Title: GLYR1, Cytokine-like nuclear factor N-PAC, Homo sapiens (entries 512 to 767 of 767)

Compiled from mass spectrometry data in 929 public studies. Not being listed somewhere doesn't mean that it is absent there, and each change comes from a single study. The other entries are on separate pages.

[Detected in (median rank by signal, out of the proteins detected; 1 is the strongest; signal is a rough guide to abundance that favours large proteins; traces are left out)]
- MUTZ-3 cells | #2700 of 4200 (1 study)
- A549-ACE2 cells | #3200 of 5700 (3 studies, 2500 to 3400)
- SK-MEL-147 cells | #3800 of 8000 (1 study)
- epidermis of skin equivalent | #2600 of 3700 (1 study)
- adrenal gland | #3500 of 6900 (2 studies, 2900 to 4200)
- LPS141 cells | #3500 of 6600 (1 study)
- 1BR3-hTERT cells | #3700 of 7400 (1 study)
- nasal epithelium ALI culture (Homo sapiens with Severe acute respiratory syndrome coronavirus 2) | #2800 of 4300 (1 study)
- cardiac organoids | #3100 of 5200 (2 studies, 2500 to 3700)
- myocardium | #3300 of 6000 (1 study)
- Ewing sarcoma cells | #3700 of 7300 (1 study)
- KGN cells | #2900 of 4600 (2 studies, 2300 to 3400)
- MRC-5 cells (Homo sapiens with Simian adenovirus Y25 with Severe acute respiratory syndrome coronavirus 2) | #3300 of 5900 (1 study)
- bronchial epithelial cells (Homo sapiens with Severe acute respiratory syndrome-related coronavirus) | #3200 of 5400 (1 study)
- nasal epithelium ALI culture | #2800 of 4300 (1 study)
- A549-ACE2 cells (Homo sapiens with Severe acute respiratory syndrome coronavirus 2) | #3200 of 5700 (3 studies, 2700 to 3400)
- hippocampus | #2800 of 4100 (1 study)
- occipital artery | #2800 of 4200 (1 study)
- IMR-90 cells | #3700 of 7500 (1 study)
- jejunal enteroids | #3600 of 6700 (1 study)
- hepatocytes | #3100 of 5100 (3 studies, 2400 to 3500)
- N/TERT keratinocytes | #3000 of 4700 (1 study)
- JeKo-1 cells | #3200 of 5500 (1 study)
- HBEC3-KT cells | #3000 of 4600 (1 study)
- primary hepatocytes | #3200 of 5400 (2 studies, 3200 to 3300)
- keratinocytes | #2900 of 4300 (1 study)
- skull | #3200 of 5100 (1 study)
- RKO cells | #3400 of 5900 (7 studies, 2000 to 3600)
- OKF6/TERT1 cells | #2900 of 4100 (1 study)
- right atrium | #3200 of 5200 (2 studies)
- Huh7 xenograft tumor (Homo sapiens with Mus musculus) | #3000 of 4400 (1 study)
- NCI-H1975 cells | #4000 of 7900 (1 study)
- HFFF2 cells | #3700 of 6700 (1 study)
- tumor pericytes | #3400 of 5600 (1 study)
- colon | #3200 of 4800 (3 studies, 3000 to 3200)
- 143B cells | #3100 of 4500 (1 study)
- A549-ACE2 cells (Homo sapiens with Severe acute respiratory syndrome-related coronavirus) | #3500 of 5700 (1 study)
- HFFF2 cells (Homo sapiens with Human betaherpesvirus 5) | #3800 of 6800 (1 study)
- placenta barrier model | #3900 of 7000 (1 study)
- LS174T cells | #3600 of 6000 (1 study)
- HCT-15 cells | #3400 of 5400 (1 study)
- left atrium | #3400 of 5300 (1 study)
- vertebra bone marrow | #3500 of 5400 (1 study)
- BLM cells | #4100 of 7700 (1 study)
- UM-UC-3 cells | #3400 of 5200 (1 study)
- microglia | #4000 of 7200 (1 study)
- dermal lymphatic endothelial cells | #3200 of 4600 (1 study)
- choroid plexus organoids | #3800 of 6300 (1 study)
- Hs 578T cells | #3600 of 5600 (2 studies, 3500 to 3700)
- U251 cells | #4000 of 6600 (2 studies, 3700 to 4200)
- liver spheroids | #3800 of 5900 (1 study)
- interventricular septum | #3700 of 5400 (1 study)
- hippocampal graft (Homo sapiens with Mus musculus) | #4600 of 7600 (1 study)
- DU145 cells | #4100 of 6200 (2 studies, 3900 to 4400)
- MDA-MB-468 cells | #4900 of 8200 (2 studies, 3600 to 6100)
- SK-MEL-2 cells | #4400 of 6600 (1 study)
- hepatic stellate cells | #4300 of 6400 (1 study)
- skin organoid epidermis | #4600 of 7100 (1 study)
- GSC456 glioblastoma stem cells | #4900 of 7000 (1 study)

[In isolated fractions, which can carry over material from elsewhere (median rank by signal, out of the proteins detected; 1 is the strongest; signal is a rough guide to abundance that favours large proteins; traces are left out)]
- RPE1 cells, chromatin | #210 of 4600 (1 study)
- REH cells, nucleus | #190 of 1400 (1 study)
- HAP1 cells, nucleus | #260 of 2400 (1 study)
- U2OS cells, chromatin | #440 of 3600 (2 studies, 390 to 480)
- HEK293 cells, polysome fractions 11-20 | #360 of 2300 (1 study)
- Huh7 cells, nucleus | #540 of 4200 (1 study)
- HEK293 cells, chromatin | #610 of 4500 (1 study)
- HEK293 cells, polysome fractions 9-10 | #520 of 2900 (1 study)
- HEK293F cells, nucleus | #710 of 5100 (1 study)
- foreskin fibroblasts, nucleus | #690 of 4500 (1 study)
- KBM-7 cells, chromatin | #630 of 3200 (1 study)
- HEK293 cells, Sarkosyl-soluble fraction | #680 of 3300 (1 study)
- fibroblasts, nucleus (Homo sapiens with Murine respirovirus) | #960 of 6600 (1 study)
- fibroblasts, nucleus | #970 of 6600 (1 study)
- naive pluripotent stem cells, chromatin | #900 of 5600 (1 study)
- BEAS-2B cells, nucleus | #780 of 3600 (1 study)
- HCT116 cells, nucleus | #680 of 2500 (2 studies, 580 to 770)
- U2OS cells, nucleus | #780 of 3100 (1 study)
- engineered vascular tissue, ECM-enriched extract (guanidine) | #1500 of 7800 (1 study)
- HEK293T cells, REEP5-positive ER membrane vesicles | #1100 of 3700 (1 study)
- HEK293T cells, microsomes | #1400 of 6400 (1 study)
- iPSC-derived cardiac fibroblast matrix, decellularized extracellular matrix | #1600 of 5700 (1 study)
- IMR-90 cells, insoluble fraction | #1900 of 7300 (1 study)
- glioblastoma cells, mitochondria-associated membranes | #2100 of 7500 (1 study)

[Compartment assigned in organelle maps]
- chromatin | U2OS cells, THP-1 cells, A549 cells
- nucleus | NCI-H1975 cells, NCI-H2009 cells, NCI-H727 cells, HEK293 cells, iNeurons

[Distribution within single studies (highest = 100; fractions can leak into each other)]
- Kupffer cells 100, liver sinusoidal endothelial cells 20, hepatocytes 16, hepatic stellate cells 11
- embryoid bodies 100, induced pluripotent stem cells 76, foreskin fibroblasts 54
- HT-29 cells 100, induced pluripotent stem cells 89, RKO cells 32
- A-498 cells 100, ACHN cells 40, Caki-1 cells 30, ECRF24 cells 28
- ML-2 cells 100, PL-21 cells 96, THP-1 cells 91, MM1 cells 86, down to U-937 cells 45
- A375 cells 100, RPMI-7951 cells 92, SK-MEL-1 cells 91, SH-4 cells 78, down to G-361 cells 46
- COG-LL-402h cells 100, TALL-104 cells 89, SUP-B15 cells 73, MHH-CALL-4 cells 71, down to HPB-ALL cells 19
- COG-LL-394h cells 100, COG-LL-402h cells 99, Kasumi-2 cells 90, Kasumi-9 cells 86, down to HPB-ALL cells 12
- induced pluripotent stem cells 100, iPSC-derived endothelial cells 25, HUVEC 21
- NCI-H2030 cells 100, Jurkat cells 100, K562 cells 99, A431 cells 87, down to BLM cells 45
- PANC-1 cells 100, AsPC-1 cells 84, HPAC cells 70, Panc 10.05 cells 69, down to MIA PaCa-2 cells 49
- Huh-6 cells 100, HLF cells 84, HLE cells 73, HepG2 cells 73, down to PH5CM-LTb1 cells 37
- fractions of neural stem cells: nucleus 100, whole 38, cytosol 29
- fractions of HEK293T cells: REEP5-positive ER membrane vesicles 100, microsomes 73, whole 35
- fractions of HEK293T cells: microsomes 100, whole 42, SEC61b-positive ER membrane vesicles 42

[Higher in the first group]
- migrasomes purified from human 786-O renal carcinoma cells | ITM2B knockdown vs control | 2-fold (n=3)
- human cerebral organoids derived from stem cells | day 25 vs day 0 of differentiation | 1.8-fold (n=4)
- human neocortex-derived neuroepithelial stem cell cultures | 90 days of differentiation vs undifferentiated stem cells | 1.7-fold (n=3)
- mitochondria isolated from human HEK293 cells | YME1L siRNA vs control siRNA, in wild type | 1.8-fold (n=3)
- human HEK293T cells | chronic heat stress 39 °C for 1 day vs 37 °C, wild type | 2.1-fold (n=3)
- human HEK293T cells | chronic heat stress 39 °C for 4 days vs 37 °C, wild type | 1.5-fold (n=3)
- human HEK293T cells | MLN4924 vs DMSO in complete medium | 1.6-fold (n=4)
- human KOLF2.1J iPSCs differentiated into neurons in culture | day 3 of neuronal differentiation vs undifferentiated iPSCs | 1.6-fold (n=5)
- human KOLF2.1J iPSCs differentiated into neurons in culture | day 7 of neuronal differentiation vs undifferentiated iPSCs | 1.7-fold (n=5)
- human Ff-I01 iPSCs differentiated into hepatocyte-like cells in 2D culture | day 7 of differentiation vs day 0 iPSCs | 1.4-fold (n=3)
- human Ff-I01 iPSCs differentiated into hepatocyte-like cells in 2D culture | day 11 of differentiation vs day 0 iPSCs | 1.4-fold (n=3)
- human K029A melanoma cells | chronic BRAF-inhibitor resistant vs parental, both DMSO-treated | 1.3-fold (n=3)
- human K562 cells with SNORD91A gene inactivated | PMA vs untreated, in SNORD91A-inactivated cells | 1.7-fold (n=4)
- formalin-fixed paraffin-embedded liver tissue from patients with hepatocellular carcinoma | lymphocyte-rich hepatocellular carcinoma vs adjacent normal tissue | 3.8-fold (n=13)
- human PaTu-8988T pancreatic cancer cells | 5 uM brequinar (24 h) vs DMSO | 1.8-fold (n=3)
- primary human retinal endothelial cells | miR-143 mimic vs scrambled control miRNA | 1.9-fold (n=4)
- sonicate fluid from arthroplasty components removed at revision surgery from people | periprosthetic joint infection vs non-infectious arthroplasty failure | 3.8-fold (n=24)
- human SW620 colorectal adenocarcinoma cells vs human SW480 colorectal adenocarcinoma cells | SW620 vs SW480 cells | 1.4-fold (n=3)
- culture supernatant of human THP-1 cells | TNF plus cycloheximide (24 h) vs before treatment | 2.3-fold (n=4)
- chromatin fraction of human U2OS cells | H2O2 (60 min) vs untreated | 2.1-fold (n=4)
- culture supernatant of human U937 cells | TNF plus Smac mimetic plus IDN-6556 (7 h) vs untreated | quantified only in necroptosis 7h (n=4)

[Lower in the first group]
- human 22Rv1 prostate cancer cells | PeS-9 (4 µM, 48 h) vs DMSO vehicle | 1.7-fold (n=3)
- human acute myeloid leukaemia cells | TGS1 knockdown vs control shRNA | 2.3-fold (n=3)
- primary B cells isolated from human peripheral blood and cultured | EBV infection (2 days) vs uninfected | 1.8-fold (n=3)
- primary B cells isolated from human peripheral blood and cultured | EBV infection (4 days) vs uninfected | 3.1-fold (n=3)
- primary B cells isolated from human peripheral blood and cultured | EBV infection (7 days) vs uninfected | 3-fold (n=3)
- primary B cells isolated from human peripheral blood and cultured | EBV infection (14 days) vs uninfected | 2.8-fold (n=3)
- primary B cells isolated from human peripheral blood and cultured | EBV infection (28 days) vs uninfected | 2.8-fold (n=3)
- primary chronic lymphocytic leukemia B cells from peripheral blood of patients, cultured ex vivo | 96 h after BCR stimulation vs before stimulation | 2.2-fold (n=6)
- 10-week cortical organoids differentiated from human induced pluripotent stem cells vs human induced pluripotent stem cells (UCLiOO017-A-1 line) | cortical organoids (BrainPhys medium) vs undifferentiated iPSCs | 1.7-fold (n=3)
- human induced pluripotent stem cells undergoing hepatogenic differentiation | day 12 of hepatogenic differentiation vs day 0 undifferentiated | 2-fold (n=4)
- human induced pluripotent stem cells undergoing hepatogenic differentiation | day 12 of HC3X differentiation vs day 0 undifferentiated | 2.1-fold (n=4)
- human Hs578T breast cancer cells | CD44 siRNA knockdown vs control | 1.4-fold (n=3)
- human HT-1080 cells | PSTK knockout vs wild type | 2.7-fold (n=5)
- human hTERT RPE-1 retinal pigment epithelial cells | ionizing radiation-induced senescence vs proliferating cells | 2.1-fold (n=4)
- human Huh7.5 hepatoma cells transduced with lentivirus | dengue virus 2 infection vs mock, in empty-vector control cells | 1.9-fold (n=5)
- H9 human embryonic stem cells differentiating into induced neurons by NGN2 induction | day 1 vs day 0 of neuronal differentiation | 1.3-fold (n=2)
- H9 human embryonic stem cells differentiating into induced neurons by NGN2 induction | day 10 vs day 0 of neuronal differentiation | 1.3-fold (n=2)
- human iPSC-derived NGN2-induced glial-free excitatory neurons (igNeurons) differentiated from iPSCs | 9 days of differentiation vs undifferentiated iPSCs | 2-fold (n=3)
- human iPSC-derived NGN2-induced glial-free excitatory neurons (igNeurons) differentiated from iPSCs | day 40 neurons vs undifferentiated iPSCs | 5.2-fold (n=3)
- human H9 embryonic stem cell-derived induced neurons at day 20 of differentiation | ATG12 knockout vs wild type | 1.3-fold (n=4)
- human iPSC-derived cardiomyocytes | day 60 vs day 5 of maturation, wild type | 2-fold (n=3)
- human iPSC-derived cardiomyocytes | day 60 vs day 5 of maturation, cTnC D65A mutant | 2.9-fold (n=3)
- human iPSC-derived endothelial cells vs human induced pluripotent stem cells | iPSC-derived endothelial cells (day 21) vs undifferentiated iPSCs | 3.6-fold (n=3)
- human Ff-I01 iPSCs differentiated into hepatocyte-like cells in 2D culture | day 21 of differentiation vs day 0 iPSCs | 1.8-fold (n=3)
- lysosomes isolated by Lyso-IP from human K562 CRISPRi cells (total lysosomal extract) | ATP6V1E1 knockdown vs non-targeting control | 1.6-fold (n=3)
- human K562 chronic myeloid leukemia cells and their imatinib-resistant derivative ImR | imatinib-resistant ImR vs parental K562, both drug-free | 1.4-fold (n=4)
- monocyte-derived myeloid cells from healthy human blood donors vs monocytes from healthy human blood donors | M2 macrophages vs monocytes | 2.2-fold (n=3)
- human MDA-MB-231 breast cancer cells | palbociclib (7 days) vs DMSO, in serum-containing medium | 1.5-fold (n=2)
- human MDA-MB-231 breast cancer cells | palbociclib (7 days) vs DMSO, serum-free medium for the last 24 h | 1.5-fold (n=3)
- WHO grade I meningioma tumour tissue from patients | formalin-fixed paraffin-embedded vs fresh frozen preservation | 2.5-fold (n=8)
- primary human myotubes differentiated in culture from skeletal muscle myoblasts in serum-free medium | day 10 vs day 1 of differentiation, without IGF1 | 2.7-fold (n=4)
- primary human myotubes differentiated in culture from skeletal muscle myoblasts in serum-free medium | day 10 vs day 1 of differentiation, with IGF1 | 5-fold (n=4)
- human PaTu-8902 pancreatic cancer cells | 5 uM brequinar (7 days) vs DMSO | 1.4-fold (n=3)
- human PC3 prostate cancer cells vs human RWPE-1 benign prostate epithelial cells | PC3 prostate cancer cells vs benign RWPE-1 cells, both in MEM | 1.7-fold (n=3)
- human RPE1 cells arrested in G1 with palbociclib | palbociclib 6 days vs 2 days | 1.6-fold (n=3)
- human RPE1 cells arrested in G1 with palbociclib | palbociclib alone (enlarged) vs palbociclib plus Torin1 for 6 days | 2.2-fold (n=3)
- human RPE1 cells arrested in G1 with palbociclib | enlarged cells vs contact-inhibited cells, both in palbociclib for 6 days | 1.7-fold (n=3)
- human SH-SY5Y neuroblastoma cells | FT671 vs DMSO, undifferentiated | 1.7-fold (n=3)
- human U251 glioblastoma cells under continuous temozolomide treatment | temozolomide for 10 days vs untreated | 1.5-fold (n=5)
- human WI-38 fibroblast cells | aging vs control | 2.3-fold

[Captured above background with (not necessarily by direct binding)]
- TRIM25 co-immunoprecipitations from TRIM25-knockout human 293T cells with doxycycline-inducible TRIM25 | TRIM25-R54P vs no TRIM25 (knockout), mock-infected | 7-fold (n=3)
- co-immunoprecipitations from human A549-ACE2 cells | anti-SND1 pull-down vs IgG, SARS-CoV-2 infected cells | 2.3-fold (n=2)
- co-immunoprecipitates from transfected human cells | IL-23alpha co-IP vs empty vector, both UV-irradiated | 2-fold (n=3)
- anti-FLAG pull-downs from human DU145 cells | SpCas9-Flag pull-down vs negative control pull-down | 2.5-fold (n=3)
- tagged-bait pull-downs from human Flp-In T-REx 293 cells | ADAR1 p110 wild-type bait vs GFP control bait, interferon treated | quantified only in p110 WT IFN (n=3)
- tagged-bait pull-downs from human Flp-In T-REx 293 cells | ADAR1 p150 wild-type bait vs GFP control bait, interferon treated | quantified only in p150 WT IFN (n=3)
- anti-GFP pull-downs from human HCT116 cells | RPS3A-GFP pull-down vs untagged control | 4.7-fold (n=3)
- streptavidin pull-downs from human HEK293 cells | EHMT2-BirA*Flag pull-down vs BirA*Flag alone | 5.4-fold (n=3)
- GFP-Trap pull-downs from nuclear-enriched extracts of human HEK293 Flp-In T-REx cells | eGFP-FAN1 pull-down vs parental cells without GFP-FAN1 | 4.4-fold (n=4)
- pull-downs from the nuclear fraction of DSP-crosslinked human HEK293-F cells | anti-CCT3 IP vs mock IgG IP, nuclear fraction | quantified only in nucleus CCT3 (n=4)
- anti-GFP chromatin pull-downs from human HEK293T cells with doxycycline-induced GFP-tagged protein | ZBTB11-GFP pull-down vs GFP alone | quantified only in ZBTB11-GFP (n=2)
- streptavidin pull-downs from human HEK293T cells expressing TurboID, treated with biotin | TurboID-FOXQ1 pull-down vs TurboID alone | 5.5-fold (n=4)
- anti-FLAG pull-downs from human HEK293T cells | FLAG-TTC30B pull-down vs untagged Cas9 control pull-down | 2.2-fold (n=6)
- anti-FLAG pull-downs from human HEK293T cells, serum starved for 16 h | FLAG-TTC30B pull-down vs untagged control | 2.2-fold (n=6)
- streptavidin pull-downs of biotinylated proteins from human HEK293T cells expressing miniTurbo fusions | MAFG miniTurbo pull-down (DMSO) vs NLS-miniTurbo control | 9.9-fold (n=2)
- His6-tagged bait pull-downs on m-IMAC columns from human MCF-7 cell lysate | His6-Max pull-down vs His6-GFP control pull-down | 4.2-fold (n=3, technical repeats)
- streptavidin pull-downs of biotinylated proteins from human MRC-5/hTERT lung fibroblasts expressing TurboID fusions | IRF9-TurboID vs TurboID-GFP, both with IFN-α2 for 20 min | 7.4-fold (n=3)
- streptavidin pull-downs of biotinylated proteins from human MRC-5/hTERT lung fibroblasts expressing TurboID fusions | IRF9-TurboID vs TurboID-GFP, both with IFN-α2 for 120 min | quantified only in IRF9 120 min (n=3)
- streptavidin pull-downs from human RCC4 clear cell renal carcinoma cells expressing TurboID fusions | HILPDA-TurboID pull-down vs NES-TurboID pull-down | 2.9-fold (n=2)
- tandem affinity pull-downs from nuclear extracts of human REH B-cell leukemia cells after 12 h doxycycline induction | DUX4-del50 pull-down vs empty vector pull-down | 15-fold (n=3)
- GFP-UVSSA pull-downs from chromatin-enriched fractions of human U2OS UVSSA-knockout cells expressing GFP-UVSSA vs GFP-Trap pull-downs from chromatin-enriched fractions of human U2OS cells with blocked beads | GFP-UVSSA pull-down vs blocked beads, after UV | 2.6-fold (n=4)
- GFP-Trap pull-downs from human U2OS cells with doxycycline-inducible GFP-FAM111 constructs | GFP-FAM111A wild type with doxycycline vs no doxycycline | quantified only in FAM111A WT (n=3)
- streptavidin pull-downs from human U2OS Flp-In T-REx cells expressing TurboID fusions, induced with tetracycline for 24 h | TurboID-TAp53β pull-down vs TurboID alone | 3.8-fold (n=3)
- streptavidin pull-downs from human U2OS Flp-In T-REx cells expressing TurboID fusions, induced with tetracycline for 24 h | TurboID-Δ40p53α pull-down vs TurboID alone | 4.1-fold (n=3)
- RIME chromatin pull-downs from human VCaP cells | SUMO2/3 pull-down vs IgG control pull-down, vehicle-treated | quantified only in SUMO DMSO vehicle (n=3)

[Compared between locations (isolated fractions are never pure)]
- Homo sapiens | blood outgrowth endothelial cells vs umbilical vein endothelial cells, both untreated | 1.7-fold lower (n=3)
- Homo sapiens CD4+ T cells | nucleus vs cytosol, resting cells | 15-fold higher (n=3)
- cortical brain tissue of healthy adult humans | isolated cerebral vessels vs bulk cortical tissue | 5-fold higher (n=4)
- Homo sapiens | embryonic stem cells vs foreskin fibroblasts | 1.7-fold higher (n=3)
- Homo sapiens | fibroblasts vs iPSCs | 1.4-fold lower (n=3)
- Homo sapiens | foreskin fibroblasts vs H9 embryonic stem cells | 1.4-fold lower (n=3)
- Homo sapiens | foreskin fibroblasts vs HS980 embryonic stem cells | 1.3-fold lower (n=3)
- Homo sapiens foreskin fibroblasts | nuclear vs cytoplasmic fraction, mock-infected | 47-fold higher (n=3)
- human HEK293T cells expressing cleavable epitope-tagged REEP5 | microsomes vs cell lysate | 2-fold higher (n=3)
- human HEK293T cells expressing cleavable epitope-tagged SEC61b | microsomes vs cell lysate | 2.3-fold higher (n=3)
- Homo sapiens | HUVECs vs iPSCs | 3.5-fold lower (n=3)
- Homo sapiens iPSC-derived cortical neurons | neurites vs somata, wild-type ZNF804A | 2.6-fold lower (n=5)
- human neural stem cells | nucleus vs whole cell input | 2.3-fold higher (n=4)
- human neural stem cells | nucleus vs cytosol | 3.4-fold higher (n=4)
- Homo sapiens | RKO cells vs iPSCs | 2.8-fold lower (n=3)
- Homo sapiens | SCC-25 cells vs HSC-6 cells | 5.2-fold lower (n=3)
- Homo sapiens | whole adipose tissue vs stromal vascular fraction | quantified only in Stromal vascular fraction (n=7)

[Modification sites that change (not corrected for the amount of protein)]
- K227 acetylation (Q49A26): human HAP1 cells | HDAC3 knockout with catalytically inactive HDAC3 vs wild type | 1.4-fold higher (n=3)
- K237 acetylation (Q49A26): human HAP1 cells | HDAC3 knockout with catalytically inactive HDAC3 vs wild type | 1.5-fold higher (n=3)
- K302 acetylation (Q49A26): human HAP1 cells | HDAC3 knockout with catalytically inactive HDAC3 vs wild type | 1.4-fold higher (n=3)
- K335 ubiquitylation (GlyGly on lysine) (Q49A26): left atrial appendage tissue of patients undergoing cardiac valve surgery | atrial fibrillation vs sinus rhythm | 1.7-fold higher (n=3)
- S113 phosphorylation (Q49A26): human PANC-1 pancreatic carcinoma cells | vvDD-IL2 vaccinia virus infection vs mock | 1.5-fold higher (n=4)
- S113 phosphorylation (Q49A26): human pluripotent stem cells differentiating into cerebral organoids | 8 days vs 0 min of differentiation | 1.4-fold higher (n=4)
- S118 phosphorylation (Q49A26): human PANC-1 pancreatic carcinoma cells | vvDD-IL2 vaccinia virus infection vs mock | 1.5-fold higher (n=4)
- S122 phosphorylation (Q49A26): human retinal pigment epithelial cells | USP7 inhibitor (2 h) vs untreated | 1.4-fold lower (n=3)
- S122 phosphorylation (Q49A26): human retinal pigment epithelial cells | USP7 inhibitor (4 h) vs untreated | 1.3-fold lower (n=2)
- S122 phosphorylation (Q49A26): human retinal pigment epithelial cells | okadaic acid vs untreated | 1.6-fold lower (n=3)
- S130 phosphorylation (Q49A26): human A549 cells | HBSS starvation (1 h) vs fed DMEM | 2.1-fold lower (n=6)
- S130 phosphorylation (Q49A26): human HCT116 cells | Salmonella infection (30 min) vs uninfected | 2.6-fold higher (n=3)
- S130 phosphorylation (Q49A26): human HCT116 cells | Salmonella infection for 2 h vs 30 min | 3-fold lower (n=3)
- S130 phosphorylation (Q49A26): human hepatocellular carcinoma cells, phosphopeptide-enriched | glucagon vs vehicle | 11-fold higher (n=4)
- S130 phosphorylation (Q49A26): human Jurkat T cells | activation for 15 min vs unstimulated | 2-fold higher (n=3)
- S130 phosphorylation (Q49A26): human Jurkat T cells | activation for 6 h vs unstimulated | 2.1-fold higher (n=3)
- S130 phosphorylation (Q49A26): human Jurkat T cells | activation for 18 h vs unstimulated | 2-fold higher (n=3)
- S130 phosphorylation (Q49A26): human MM.1S multiple myeloma cells | z-VAD-FMK added to carfilzomib vs carfilzomib alone | 2.3-fold higher (n=3)
- S130 phosphorylation (Q49A26): human OVCAR5 ovarian cancer cells | cisplatin for 24 h vs untreated, V5 control cells | 2.3-fold lower (n=4)
- S130 phosphorylation (Q49A26): human OVCAR5 ovarian cancer cells | cisplatin for 24 h vs untreated, V5-CT45 cells | 2.8-fold lower (n=4)
- S130 phosphorylation (Q49A26): human retinal pigment epithelial cells | USP7 inhibitor (4 h) vs untreated | 1.4-fold higher (n=2)
- S130 phosphorylation (Q49A26): human RPE-1 retinal pigment epithelial cells | DYRK1A(WT)-SFB overexpression vs parental | 1.5-fold lower (n=4)
- S130 phosphorylation (Q49A26): human RPE-1 retinal pigment epithelial cells | kinase-dead DYRK1A(K188R)-SFB vs wild-type DYRK1A-SFB overexpression | 1.5-fold higher (n=4)
- S130 phosphorylation (Q49A26): human skin-derived mast cells cultured from skin | SCF (8 min) vs untreated | quantified only in SCF 8 min (n=3)
- S130 phosphorylation (Q49A26): human skin-derived mast cells cultured from skin | SCF (30 min) vs untreated | quantified only in SCF 30 min (n=3)
- S130 phosphorylation (Q49A26): human skin-derived mast cells cultured from foreskin tissue | SCF (8 min) vs untreated | quantified only in SCF 8 min (n=3)
- S130 phosphorylation (Q49A26): human skin-derived mast cells cultured from foreskin tissue | SCF (30 min) vs untreated | quantified only in SCF 30 min (n=3)
- S130 phosphorylation (Q49A26): human SW-480 colorectal adenocarcinoma cells | LB-100 (4 µM, 12 h) vs untreated | 2.5-fold higher (n=4)
- S130 phosphorylation (Q49A26): CMAS knockout THP-1 macrophages stimulated with LPS | lipid-tethered Siglec-9 glycopolypeptide vs vehicle, both with LPS for 5 min | 1.8-fold higher (n=3)
- S130 and/or S132 phosphorylation (Q49A26): human 59M ovarian cancer cells | CT45 siRNA vs control siRNA, untreated | 2.1-fold higher (n=4)
- S130 and/or S132 phosphorylation (Q49A26): human 59M ovarian cancer cells | CT45 siRNA vs control siRNA, carboplatin | 2.1-fold higher (n=4)
- S132 phosphorylation (Q49A26): human OVCAR5 ovarian cancer cells | cisplatin for 24 h vs untreated, V5-CT45 cells | 2-fold higher (n=4)
- S148 phosphorylation (Q49A26): human MIA PaCa-2 pancreatic cancer cells | MRTX1257 (24 h) vs DMSO | 1.9-fold lower (n=4)
- S148 phosphorylation (Q49A26): human PANC-1 pancreatic carcinoma cells | vvDD-IL2 vaccinia virus infection vs mock | 1.6-fold lower (n=4)
- S148 phosphorylation (Q49A26): human pluripotent stem cells differentiating into cerebral organoids | 8 days vs 0 min of differentiation | 1.4-fold lower (n=4)
- S149 phosphorylation (Q49A26): human pluripotent stem cells differentiating into cerebral organoids | 1 day vs 0 min of differentiation | 1.4-fold lower (n=4)
- S149 phosphorylation (Q49A26): human pluripotent stem cells differentiating into cerebral organoids | 8 days vs 0 min of differentiation | 1.7-fold lower (n=4)
- S151 phosphorylation (Q49A26): human retinal pigment epithelial cells | USP7 inhibitor (4 h) vs untreated | 1.4-fold lower (n=2)
- S151 phosphorylation (Q49A26): human retinal pigment epithelial cells | okadaic acid vs untreated | 1.7-fold lower (n=3)
- S151 phosphorylation (Q49A26): human SW837 colorectal cancer cells | MRTX1257 (24 h) vs DMSO | 1.6-fold lower (n=4)
- S158 phosphorylation (Q49A26): human retinal pigment epithelial cells | USP7 inhibitor (2 h) vs untreated | 1.5-fold lower (n=3)
- S158 phosphorylation (Q49A26): human retinal pigment epithelial cells | USP7 inhibitor (4 h) vs untreated | 1.5-fold lower (n=2)
- S158 phosphorylation (Q49A26): human retinal pigment epithelial cells | okadaic acid vs untreated | 1.6-fold lower (n=3)
- S158 phosphorylation (Q49A26): human skin-derived mast cells cultured from skin | SCF (8 min) vs untreated | 2.7-fold lower (n=3)
- S158 phosphorylation (Q49A26): human skin-derived mast cells cultured from foreskin tissue | SCF (8 min) vs untreated | 2.7-fold lower (n=3)
- S167 phosphorylation (Q49A26): human NCI-H358 lung cancer cells | MRTX1257 (24 h) vs DMSO | 2.1-fold lower (n=4)
- S167 phosphorylation (Q49A26): human MIA PaCa-2 pancreatic cancer cells | MRTX1257 (24 h) vs DMSO | 2.7-fold lower (n=4)
- S167 phosphorylation (Q49A26): human retinal pigment epithelial cells | USP7 inhibitor (2 h) vs untreated | 1.3-fold lower (n=3)
- S167 phosphorylation (Q49A26): human retinal pigment epithelial cells | okadaic acid vs untreated | 1.6-fold lower (n=3)
- S167 phosphorylation (Q49A26): human RPE-1 retinal pigment epithelial cells | DYRK1A(WT)-SFB overexpression vs parental | 4.3-fold lower (n=4)
- S167 phosphorylation (Q49A26): human RPE-1 retinal pigment epithelial cells | kinase-dead DYRK1A(K188R)-SFB vs wild-type DYRK1A-SFB overexpression | 3.8-fold higher (n=4)
- S167 phosphorylation (Q49A26): human pluripotent stem cells differentiating into cerebral organoids | 8 days vs 0 min of differentiation | 1.3-fold lower (n=4)
- S186 phosphorylation (Q49A26): human PANC-1 pancreatic carcinoma cells | vvDD-IL2 vaccinia virus infection vs mock | 1.6-fold lower (n=4)